Gjb2 Gap junction beta-2 protein in Mus musculus

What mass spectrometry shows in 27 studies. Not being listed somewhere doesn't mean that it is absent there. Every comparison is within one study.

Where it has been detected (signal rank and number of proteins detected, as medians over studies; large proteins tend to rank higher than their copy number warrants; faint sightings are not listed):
* liver	#3000 of 5900 (17 studies, middle half 2600 to 4100)
* circle of Willis	#2800 of 4000 (1 study)
* pancreas	#3900 of 7400 (2 studies, 3500 to 4300)

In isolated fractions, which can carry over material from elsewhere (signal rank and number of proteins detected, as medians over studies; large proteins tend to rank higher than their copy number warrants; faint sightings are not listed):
* B16-F1R2 cells, extracellular vesicles	#180 of 1500 (1 study)
* B16-F1 cells, extracellular vesicles	#290 of 1500 (1 study)
* B16-F10 cells, extracellular vesicles	#390 of 1500 (1 study)

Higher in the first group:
* cold (5 °C) vs thermoneutral (30 °C), 3 weeks, in liver of male C57BL/6J mice: 1.7x (n=8)
* p62 T352A knock-in vs p62 wild type, both with hepatocyte Atg7 knockout, in cytoplasmic fraction of livers from 3-month-old C57BL/6 mice: 8.1x
* C26 tumour-bearing cachexia vs PBS control, both vehicle-treated, in liver of adult male CD2F1 mice: 2.5x (n=4)
* HCC recurrence vs no recurrence, in distant normal liver tissue of mice with hepatocellular carcinoma: 2.9x (n=7)
* imiquimod with vehicle gel vs vehicle gel only, in back skin of adult mice: 4.4x (n=6)

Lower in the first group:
* NPLC0393 vs no NPLC0393, both with CCl4, in liver of male C57BL/6 mice: 1.4x (n=3)
* liver-specific Lonp1 knockout vs wild type, in liver of mice: 1.6x (n=3)
* hepatocyte-specific Atg7 knockout vs control, in cytoplasmic fraction of livers from 3-month-old C57BL/6 mice: 6.2x
* partial hepatectomy vs control, in liver of mice: 2.2x (n=7)
* zileuton vs vehicle gel, both with imiquimod, in back skin of adult mice: 1.9x (n=6)
* cligosiban vs vehicle gel, both with imiquimod, in back skin of adult mice: 2.6x (n=6)
* anti-IL-17RA antibody vs vehicle gel, both with imiquimod, in back skin of adult mice: 1.9x (n=6)

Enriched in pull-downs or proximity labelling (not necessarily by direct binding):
* LysoTag lysosome IP vs mock IP, VPS35 D620N, in anti-HA pull-downs from immortalized mouse embryonic fibroblasts: 10x (n=6)
* LysoTag lysosome IP vs mock IP, in anti-HA pull-downs from homozygous VPS35 D620N knock-in mouse embryonic fibroblasts: 7.6x (n=6)